## Staphylococcus aureus ald2, Alanine dehydrogenase 2

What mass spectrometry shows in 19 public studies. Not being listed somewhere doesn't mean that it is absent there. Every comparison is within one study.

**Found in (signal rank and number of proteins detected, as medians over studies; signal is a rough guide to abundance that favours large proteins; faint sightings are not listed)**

* cultured cells [no. 240 of 1500 (15 studies, middle half 140 to 460)]

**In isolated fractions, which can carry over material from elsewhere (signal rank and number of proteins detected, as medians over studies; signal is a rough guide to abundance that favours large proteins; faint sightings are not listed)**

* cultured cells, culture medium [no. 110 of 590 (1 study)]
* cultured cells, cell surface [no. 180 of 750 (1 study)]

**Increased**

* A549 cell infection environment vs TSB medium, in ciprofloxacin-resistant Staphylococcus aureus (strain NCTC 8325 background): 1.8-fold (n=3)
* monensin-resistant mutant 1 vs susceptible parent strain, in Staphylococcus aureus USA300 JE2 strains grown in Mueller-Hinton broth: 2.1-fold (n=2)
* monensin-resistant mutant 2 vs susceptible parent strain, in Staphylococcus aureus USA300 JE2 strains grown in Mueller-Hinton broth: 2.6-fold (n=2)
* monensin-resistant mutant 3 vs susceptible parent strain, in Staphylococcus aureus USA300 JE2 strains grown in Mueller-Hinton broth: 2.8-fold (n=2)
* monensin-resistant mutant 4 vs susceptible parent strain, in Staphylococcus aureus USA300 JE2 strains grown in Mueller-Hinton broth: 1.8-fold (n=2)
* 6 h vs 3 h of growth, in cells of Staphylococcus aureus USA300 LAC grown in TSB: 2.5-fold (n=4)
* 16 h vs 3 h of growth, in cells of Staphylococcus aureus USA300 LAC grown in TSB: 4.6-fold (n=4)
* growth on bovine serum vs growth on BHI, in Staphylococcus aureus JE2 (MRSA) cultures grown on agar: 3-fold (n=5)

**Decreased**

* 500 µM 2,2-dipyridyl (6 h) vs untreated, in Staphylococcus aureus USA300 LAC wild-type cells grown in TSB: 3.7-fold (n=3)
* 6 µM L15 (5 h) vs DMSO, in Staphylococcus aureus USA300 Lac (JE2) cells: 2.6-fold (n=4)
* cefazolin (16 µg/mL) vs untreated, in Staphylococcus aureus USA300 JE2 cultures in BHI broth: 3.4-fold (n=3)
* growth in milk vs growth on BHI, in Staphylococcus aureus JE2 (MRSA) cultures grown on agar: 3.8-fold (n=5)
* growth in milk vs growth on bovine serum, in Staphylococcus aureus JE2 (MRSA) cultures grown on agar: 11-fold (n=5)
* TiO2 nanotube surface vs plain 3D-printed titanium surface, in Staphylococcus aureus NCTC 8325 bacteria adhered to 3D-printed Ti-6Al-4V ELI surfaces for 8 h: 3.5-fold (n=3)